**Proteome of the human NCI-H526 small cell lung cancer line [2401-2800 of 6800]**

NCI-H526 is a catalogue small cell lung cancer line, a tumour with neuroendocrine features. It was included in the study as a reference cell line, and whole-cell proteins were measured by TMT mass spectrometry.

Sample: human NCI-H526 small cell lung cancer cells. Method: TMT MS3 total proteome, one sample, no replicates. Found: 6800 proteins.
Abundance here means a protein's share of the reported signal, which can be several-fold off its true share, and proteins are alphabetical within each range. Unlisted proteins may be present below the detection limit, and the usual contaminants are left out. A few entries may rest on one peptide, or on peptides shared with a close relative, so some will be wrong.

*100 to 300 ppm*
AARS2 (Alanine--tRNA ligase, mitochondrial); ABCB6 (ATP-binding cassette sub-family B member 6); ANO6 (Anoctamin-6); ANXA7 (Annexin A7); APOO (MICOS complex subunit MIC26); APPL1 (DCC-interacting protein 13-alpha); ARAP1 (Arf-GAP with Rho-GAP domain, ANK repeat and PH domain-containing protein 1); ARF4 (ADP-ribosylation factor 4); ARHGAP35 (Rho GTPase-activating protein 35); ARIH1 (E3 ubiquitin-protein ligase ARIH1); ARL6IP1 (ADP-ribosylation factor-like protein 6-interacting protein 1); ARL8B (ADP-ribosylation factor-like protein 8B); ARMC10 (Armadillo repeat-containing protein 10); ASMTL (Probable bifunctional dTTP/UTP pyrophosphatase/methyltransferase protein); ASS1 (Argininosuccinate synthase); ATAD1 (Outer mitochondrial transmembrane helix translocase); ATAD3A (ATPase family AAA domain-containing protein 3A); ATP5F1D (ATP synthase F(1) complex subunit delta, mitochondrial); ATP5MG (ATP synthase F(0) complex subunit g, mitochondrial); ATXN3 (Ataxin-3); ATXN7L3 (Ataxin-7-like protein 3); BLVRA (Biliverdin reductase A); BNIP3 (BCL2/adenovirus E1B 19 kDa protein-interacting protein 3); BOP1 (Ribosome biogenesis protein BOP1); BRAF (Serine/threonine-protein kinase B-raf).
BRK1 (Protein BRICK1); BTAF1 (TATA-binding protein-associated factor 172); C2CD5 (C2 domain-containing protein 5); C9orf78 (Splicing factor C9orf78); CAAP1 (Caspase activity and apoptosis inhibitor 1); CALCOCO2 (Calcium-binding and coiled-coil domain-containing protein 2); CBFB (Core-binding factor subunit beta); CCDC134 (Coiled-coil domain-containing protein 134); CCDC25 (Coiled-coil domain-containing protein 25); CCDC93 (Coiled-coil domain-containing protein 93); CCNA2 (Cyclin-A2); CD2BP2 (CD2 antigen cytoplasmic tail-binding protein 2); CDCP1 (CUB domain-containing protein 1); CDH1 (Cadherin-1); CDYL (Chromodomain Y-like protein); CENPV (Centromere protein V); CFAP20 (Cilia- and flagella-associated protein 20); CHMP1B (Charged multivesicular body protein 1b); CIAO1 (Probable cytosolic iron-sulfur protein assembly protein CIAO1); CLDN11 (Claudin-11); CLIP1 (CAP-Gly domain-containing linker protein 1); CLP1 (Polyribonucleotide 5'-hydroxyl-kinase Clp1); CNOT10 (CCR4-NOT transcription complex subunit 10); CNOT2 (CCR4-NOT transcription complex subunit 2); CNP (2',3'-cyclic-nucleotide 3'-phosphodiesterase).
COG6 (Conserved oligomeric Golgi complex subunit 6); COG7 (Conserved oligomeric Golgi complex subunit 7); CORO1A (Coronin-1A); COX5B (Cytochrome c oxidase subunit 5B, mitochondrial); CPSF7 (Cleavage and polyadenylation specificity factor subunit 7); CREB1 (Cyclic AMP-responsive element-binding protein 1); CROCC (Rootletin); CSTF1 (Cleavage stimulation factor subunit 1); CTBP1 (C-terminal-binding protein 1); CTDSPL2 (CTD small phosphatase-like protein 2); CTNNA2 (Catenin alpha-2); CYB5R1 (NADH-cytochrome b5 reductase 1); CYC1 (Cytochrome c1, heme protein, mitochondrial); CZIB (CXXC motif containing zinc binding protein); DCK (Deoxycytidine kinase); DCP1A (mRNA-decapping enzyme 1A); DCTN3 (Dynactin subunit 3); DDAH2 (Putative hydrolase DDAH2); DDX10 (Probable ATP-dependent RNA helicase DDX10); DDX49 (Probable ATP-dependent RNA helicase DDX49); DECR1 (2,4-dienoyl-CoA reductase [(3E)-enoyl-CoA-producing], mitochondrial); DHRS4 (Dehydrogenase/reductase SDR family member 4); DHX16 (Pre-mRNA-splicing factor ATP-dependent RNA helicase DHX16); DHX40 (Probable ATP-dependent RNA helicase DHX40); DLG3 (Disks large homolog 3).
DMXL1 (DmX-like protein 1); DMXL2 (DmX-like protein 2); DPF2 (Zinc finger protein ubi-d4); DPP9 (Dipeptidyl peptidase 9); DRAP1 (Dr1-associated corepressor); DUSP23 (Dual specificity protein phosphatase 23); DUT (Deoxyuridine 5'-triphosphate nucleotidohydrolase, mitochondrial); DYRK1A (Dual specificity tyrosine-phosphorylation-regulated kinase 1A); ECHDC1 (Ethylmalonyl-CoA decarboxylase); ECT2 (Protein ECT2); EIF1B (Eukaryotic translation initiation factor 1b); EIF3D (Eukaryotic translation initiation factor 3 subunit D); ELOC (Elongin-C); ELP1 (Elongator complex protein 1); EMG1 (Ribosomal RNA small subunit methyltransferase NEP1); EP400 (E1A-binding protein p400); EPM2AIP1 (EPM2A-interacting protein 1); ERCC3 (General transcription and DNA repair factor IIH helicase/translocase subunit XPB); ETFDH (Electron transfer flavoprotein-ubiquinone oxidoreductase, mitochondrial); EXOC3 (Exocyst complex component 3); EXOC6 (Exocyst complex component 6); EXOC7 (Exocyst complex component 7); EXOSC7 (Exosome complex component RRP42); FAHD1 (Oxaloacetate tautomerase FAHD1, mitochondrial); FAM114A2 (Protein FAM114A2).
FAM120C (Constitutive coactivator of PPAR-gamma-like protein 2); FIBP (Acidic fibroblast growth factor intracellular-binding protein); FIS1 (Mitochondrial fission 1 protein); FRYL (Protein furry homolog-like); FUCA2 (Plasma alpha-L-fucosidase); GADD45GIP1 (Large ribosomal subunit protein mL64); GCLM (Glutamate--cysteine ligase regulatory subunit); GGA2 (ADP-ribosylation factor-binding protein GGA2); GLUL (Glutamine synthetase); GMPPA (Mannose-1-phosphate guanylyltransferase regulatory subunit alpha); GMPPB (Mannose-1-phosphate guanylyltransferase catalytic subunit beta); GNL1 (Guanine nucleotide-binding protein-like 1); GOLGA2 (Golgin subfamily A member 2); GPR89B (Golgi pH regulator B); GRAMD1C (Protein Aster-C); HAGH (Hydroxyacylglutathione hydrolase, mitochondrial); HEATR3 (HEAT repeat-containing protein 3); HIBADH (3-hydroxyisobutyrate dehydrogenase, mitochondrial); IFT25 (Intraflagellar transport protein 25 homolog); ILKAP (Integrin-linked kinase-associated serine/threonine phosphatase 2C); IMP3 (U3 small nucleolar ribonucleoprotein protein IMP3); INTS6 (Integrator complex subunit 6); IRGQ (Immunity-related GTPase family Q protein); ISG20L2 (Interferon-stimulated 20 kDa exonuclease-like 2); ISY1 (Pre-mRNA-splicing factor ISY1 homolog).
ITSN2 (Intersectin-2); KBTBD6 (Kelch repeat and BTB domain-containing protein 6); KIF20A (Kinesin-like protein KIF20A); KNOP1 (Lysine-rich nucleolar protein 1); KRI1 (Protein KRI1 homolog); LACTB (Serine beta-lactamase-like protein LACTB, mitochondrial); LAGE3 (EKC/KEOPS complex subunit LAGE3); LAMP1 (Lysosome-associated membrane glycoprotein 1); LAMTOR1 (Ragulator complex protein LAMTOR1); LAS1L (Ribosomal biogenesis protein LAS1L); LBR (Delta(14)-sterol reductase LBR); LDAH (Lipid droplet-associated hydrolase); LENG8 (Leukocyte receptor cluster member 8); LGALS3 (Galectin-3); LGALSL (Galectin-related protein); LSM14A (Protein LSM14 homolog A); LSM6 (U6 snRNA-associated Sm-like protein LSm6); MAP1S (Microtubule-associated protein 1S); MAP2K1 (Dual specificity mitogen-activated protein kinase kinase 1); MAP2K2 (Dual specificity mitogen-activated protein kinase kinase 2); MAP3K2 (Mitogen-activated protein kinase kinase kinase 2); MAPK1 (Mitogen-activated protein kinase 1); MAPT (Microtubule-associated protein tau); MBOAT7 (Membrane-bound acylglycerophosphatidylinositol O-acyltransferase MBOAT7); MED4 (Mediator of RNA polymerase II transcription subunit 4).
MED8 (Mediator of RNA polymerase II transcription subunit 8); MET (Hepatocyte growth factor receptor); METTL13 (eEF1A lysine and N-terminal methyltransferase); MFAP1 (Microfibrillar-associated protein 1); MLEC (Malectin); MLX (Max-like protein X); MMAB (Corrinoid adenosyltransferase MMAB); MOGS (Mannosyl-oligosaccharide glucosidase); MORF4L2 (Mortality factor 4-like protein 2); MRPL44 (Large ribosomal subunit protein mL44); MRPL48 (Large ribosomal subunit protein mL48); MRPS11 (Small ribosomal subunit protein uS11m); MRPS12 (Small ribosomal subunit protein uS12m); MRPS28 (Small ribosomal subunit protein bS1m); MRPS7 (Small ribosomal subunit protein uS7m); MRPS9 (Small ribosomal subunit protein uS9m); MTIF3 (Translation initiation factor IF-3, mitochondrial); MTUS1 (Microtubule-associated tumor suppressor 1); MVD (Diphosphomevalonate decarboxylase); MYL6 (Myosin light polypeptide 6); MYO18A (Unconventional myosin-XVIIIa); NAPB (Beta-soluble NSF attachment protein); NCBP3 (Nuclear cap-binding protein subunit 3); NCOA5 (Nuclear receptor coactivator 5); NCOR2 (Nuclear receptor corepressor 2).
NCSTN (Nicastrin); NDUFA2 (NADH dehydrogenase [ubiquinone] 1 alpha subcomplex subunit 2); NDUFA4L2 (NADH dehydrogenase [ubiquinone] 1 alpha subcomplex subunit 4-like 2); NDUFC2 (NADH dehydrogenase [ubiquinone] 1 subunit C2); NFYC (Nuclear transcription factor Y subunit gamma); NIF3L1 (NIF3-like protein 1); NIT1 (Deaminated glutathione amidase); NMT2 (Glycylpeptide N-tetradecanoyltransferase 2); NOP14 (Nucleolar protein 14); NSL1 (Kinetochore-associated protein NSL1 homolog); NTHL1 (Endonuclease III-like protein 1); NTPCR (Cancer-related nucleoside-triphosphatase); NUDCD1 (NudC domain-containing protein 1); NUDT15 (Nucleotide triphosphate diphosphatase NUDT15); NUDT3 (Diphosphoinositol polyphosphate phosphohydrolase 1); NUGGC (Nuclear GTPase SLIP-GC); NUMB (Protein numb homolog); OCIAD1 (OCIA domain-containing protein 1); OGFR (Opioid growth factor receptor); ORC4 (Origin recognition complex subunit 4); PACSIN2 (Protein kinase C and casein kinase substrate in neurons protein 2); PAK1IP1 (p21-activated protein kinase-interacting protein 1); PDCL3 (Phosducin-like protein 3); PDK1 ([Pyruvate dehydrogenase (acetyl-transferring)] kinase isozyme 1, mitochondrial); PEX19 (Peroxisomal biogenesis factor 19).
PGLS (6-phosphogluconolactonase); PGRMC2 (Membrane-associated progesterone receptor component 2); PHF20L1 (PHD finger protein 20-like protein 1); PHYH (Phytanoyl-CoA dioxygenase, peroxisomal); PI4KB (Phosphatidylinositol 4-kinase beta); PIP4P1 (Type 1 phosphatidylinositol 4,5-bisphosphate 4-phosphatase); PNKP (Bifunctional polynucleotide phosphatase/kinase); PNO1 (RNA-binding protein PNO1); POFUT1 (GDP-fucose protein O-fucosyltransferase 1); POLE3 (DNA polymerase epsilon subunit 3); POLR1D (DNA-directed RNA polymerases I and III subunit RPAC2); POLR2D (DNA-directed RNA polymerase II subunit RPB4); POLR2J (DNA-directed RNA polymerase II subunit RPB11-a); POR (NADPH--cytochrome P450 reductase); POU2F3 (POU domain, class 2, transcription factor 3); PPP2R2A (Serine/threonine-protein phosphatase 2A 55 kDa regulatory subunit B alpha isoform); PROX1 (Prospero homeobox protein 1); PRPF18 (Pre-mRNA-splicing factor 18); PRPSAP2 (Phosphoribosyl pyrophosphate synthase-associated protein 2); PRUNE1 (Exopolyphosphatase PRUNE1); PSMC6 (26S proteasome regulatory subunit 10B); PTRH2 (Peptidyl-tRNA hydrolase 2, mitochondrial); PURB (Transcriptional regulator protein Pur-beta); RAB13 (Ras-related protein Rab-13); RAB39B (Ras-related protein Rab-39B).
RAB5C (Ras-related protein Rab-5C); RAD23A (UV excision repair protein RAD23 homolog A); RAD9A (Cell cycle checkpoint control protein RAD9A); RALB (Ras-related protein Ral-B); RALGAPB (Ral GTPase-activating protein subunit beta); RBM38 (RNA-binding protein 38); RBM6 (RNA-binding protein 6); REPS1 (RalBP1-associated Eps domain-containing protein 1); RHPN2 (Rhophilin-2); RNF213 (E3 ubiquitin-protein ligase RNF213); RNGTT (mRNA-capping enzyme); RPL23 (Large ribosomal subunit protein uL14); RPL28 (Large ribosomal subunit protein eL28); RPP40 (Ribonuclease P protein subunit p40); RTF2 (Replication termination factor 2); RXRB (Retinoic acid receptor RXR-beta); SBNO1 (Protein strawberry notch homolog 1); SCAF11 (Protein SCAF11); SDF4 (45 kDa calcium-binding protein); SEC11A (Signal peptidase complex catalytic subunit SEC11A); SEC23B (Protein transport protein Sec23B); SEC24A (Protein transport protein Sec24A); SEPHS1 (Selenide, water dikinase 1); SERINC3 (Serine incorporator 3); SHC1 (SHC-transforming protein 1).
SLC1A5 (Neutral amino acid transporter B(0)); SLC25A20 (Mitochondrial carnitine/acylcarnitine carrier protein); SLC33A1 (Acetyl-coenzyme A transporter 1); SLC7A1 (High affinity cationic amino acid transporter 1); SMAD9 (Mothers against decapentaplegic homolog 9); SMG7 (Nonsense-mediated mRNA decay factor SMG7); SMG8 (Nonsense-mediated mRNA decay factor SMG8); SNIP1 (Smad nuclear-interacting protein 1); SNRPA1 (U2 small nuclear ribonucleoprotein A'); SNX3 (Sorting nexin-3); SPOCK1 (Testican-1); SRBD1 (S1 RNA-binding domain-containing protein 1); SRCAP (Helicase SRCAP); SRM (Spermidine synthase); SRSF10 (Serine/arginine-rich splicing factor 10); SRSF5 (Serine/arginine-rich splicing factor 5); SRSF6 (Serine/arginine-rich splicing factor 6); STK26 (Serine/threonine-protein kinase 26); STK4 (Serine/threonine-protein kinase 4); STT3B (Dolichyl-diphosphooligosaccharide--protein glycosyltransferase subunit STT3B); STX12 (Syntaxin-12); STX17 (Syntaxin-17); STX3 (Syntaxin-3); SUPV3L1 (ATP-dependent RNA helicase SUPV3L1, mitochondrial); SURF6 (Surfeit locus protein 6).
SYN1 (Synapsin-1); TACO1 (Translational activator of cytochrome c oxidase 1); TAF5 (Transcription initiation factor TFIID subunit 5); TASOR (Protein TASOR); TBC1D4 (TBC1 domain family member 4); TBCEL (Tubulin-specific chaperone cofactor E-like protein); TCEAL5 (Transcription elongation factor A protein-like 5); TDRD7 (Tudor domain-containing protein 7); TFIP11 (Tuftelin-interacting protein 11); TMED3 (Transmembrane emp24 domain-containing protein 3); TMED4 (Transmembrane emp24 domain-containing protein 4); TMLHE (Trimethyllysine dioxygenase, mitochondrial); TMX1 (Thioredoxin-related transmembrane protein 1); TOLLIP (Toll-interacting protein); TPPP3 (Tubulin polymerization-promoting protein family member 3); TRAPPC8 (Trafficking protein particle complex subunit 8); TRIR (Telomerase RNA component interacting RNase); UBE2F (NEDD8-conjugating enzyme UBE2F); UBE2Z (Ubiquitin-conjugating enzyme E2 Z); UBL4A (Ubiquitin-like protein 4A); UBXN7 (UBX domain-containing protein 7); UHRF2 (E3 ubiquitin-protein ligase UHRF2); UPF2 (Regulator of nonsense transcripts 2); UQCR10 (Cytochrome b-c1 complex subunit 9); UQCRQ (Cytochrome b-c1 complex subunit 8).
UTP18 (U3 small nucleolar RNA-associated protein 18 homolog); VIRMA (Protein virilizer homolog); VKORC1L1 (Vitamin K epoxide reductase complex subunit 1-like protein 1); VPS35L (VPS35 endosomal protein-sorting factor-like); WARS2 (Tryptophan--tRNA ligase, mitochondrial); WDR37 (WD repeat-containing protein 37); XPC (DNA repair protein complementing XP-C cells); XRN1 (5'-3' exoribonuclease 1); YTHDF2 (YTH domain-containing family protein 2); ZC3HAV1L (Zinc finger CCCH-type antiviral protein 1-like); ZFPL1 (Zinc finger protein-like 1); ZMYND11 (Zinc finger MYND domain-containing protein 11).

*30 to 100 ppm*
ADI1 (Acireductone dioxygenase); ADRM1 (Proteasomal ubiquitin receptor ADRM1); AIMP2 (Aminoacyl tRNA synthase complex-interacting multifunctional protein 2); ALG5 (Dolichyl-phosphate beta-glucosyltransferase); ARL6IP4 (ADP-ribosylation factor-like protein 6-interacting protein 4); ASCC1 (Activating signal cointegrator 1 complex subunit 1); ATP6V1H (V-type proton ATPase subunit H); BABAM1 (BRISC and BRCA1-A complex member 1); BOLA3 (BolA-like protein 3).
BRCC3 (Lys-63-specific deubiquitinase BRCC36); BYSL (Bystin); C19orf47 (Uncharacterized protein C19orf47); CAPNS1 (Calpain small subunit 1); CELF3 (CUGBP Elav-like family member 3); CHMP7 (Charged multivesicular body protein 7); CLUH (Clustered mitochondria protein homolog); CNNM4 (Metal transporter CNNM4); COPE (Coatomer subunit epsilon).
CPSF1 (Cleavage and polyadenylation specificity factor subunit 1); CPSF3 (Cleavage and polyadenylation specificity factor subunit 3); CYP51A1 (Lanosterol 14-alpha demethylase); DDX20 (Probable ATP-dependent RNA helicase DDX20); DNM1 (Dynamin-1); EPB41L1 (Band 4.1-like protein 1); ERGIC1 (Endoplasmic reticulum-Golgi intermediate compartment protein 1); EXOC2 (Exocyst complex component 2); FAF2 (FAS-associated factor 2).
FKBP1A (Peptidyl-prolyl cis-trans isomerase FKBP1A); GPS2 (G protein pathway suppressor 2); GTF3C5 (General transcription factor 3C polypeptide 5); GUSB (Beta-glucuronidase); HDHD5 (Haloacid dehalogenase-like hydrolase domain-containing 5); HSPBP1 (Hsp70-binding protein 1); IFT74 (Intraflagellar transport protein 74 homolog); LMO4 (LIM domain transcription factor LMO4); MAP2K3 (Dual specificity mitogen-activated protein kinase kinase 3).
MAPRE3 (Microtubule-associated protein RP/EB family member 3); MBD2 (Methyl-CpG-binding domain protein 2); MCMBP (Mini-chromosome maintenance complex-binding protein); MIEN1 (Migration and invasion enhancer 1); MRPS15 (Small ribosomal subunit protein uS15m); MYCBP (c-Myc-binding protein); MYO19 (Unconventional myosin-XIX); NEBL (Nebulette); NIP7 (60S ribosome subunit biogenesis protein NIP7 homolog).
NT5DC3 (5'-nucleotidase domain-containing protein 3); NUB1 (NEDD8 ultimate buster 1); OCRL (Inositol polyphosphate 5-phosphatase OCRL); OTUD4 (OTU domain-containing protein 4); PARP2 (Poly [ADP-ribose] polymerase 2); PAXBP1 (PAX3- and PAX7-binding protein 1); PDCD2L (Programmed cell death protein 2-like); PHAX (Phosphorylated adapter RNA export protein); PIP4K2C (Phosphatidylinositol 5-phosphate 4-kinase type-2 gamma).
PLOD3 (Multifunctional procollagen lysine hydroxylase and glycosyltransferase LH3); PLXNB2 (Plexin-B2); PML (Protein PML); PRKAG2 (5'-AMP-activated protein kinase subunit gamma-2); PRPF39 (Pre-mRNA-processing factor 39); PTP4A1 (Protein tyrosine phosphatase type IVA 1); QRICH1 (Transcriptional regulator QRICH1); RALGAPA1 (Ral GTPase-activating protein subunit alpha-1); RNF114 (E3 ubiquitin-protein ligase RNF114).
RPL34 (Large ribosomal subunit protein eL34); RRP1 (Ribosomal RNA processing protein 1 homolog A); SCAMP3 (Secretory carrier-associated membrane protein 3); SENP3 (Sentrin-specific protease 3); SIRT1 (NAD-dependent protein deacetylase sirtuin-1); SPECC1L (Cytospin-A); STAM2 (Signal transducing adapter molecule 2); SYF2 (Pre-mRNA-splicing factor SYF2); TAX1BP1 (Tax1-binding protein 1).
TCEAL4 (Transcription elongation factor A protein-like 4); TCF20 (Transcription factor 20); THOC6 (THO complex subunit 6); TMA7 (Translation machinery-associated protein 7); TMEM11 (Transmembrane protein 11, mitochondrial); TMEM205 (Transmembrane protein 205); TOMM22 (Mitochondrial import receptor subunit TOM22 homolog); TOP3B (DNA topoisomerase 3-beta-1); TTC33 (Tetratricopeptide repeat protein 33).
TTI2 (TELO2-interacting protein 2); UHRF1 (E3 ubiquitin-protein ligase UHRF1); URB1 (Nucleolar pre-ribosomal-associated protein 1); WBP2 (WW domain-binding protein 2); WIZ (Protein Wiz); WTAP (Pre-mRNA-splicing regulator WTAP); ZNF451 (E3 SUMO-protein ligase ZNF451).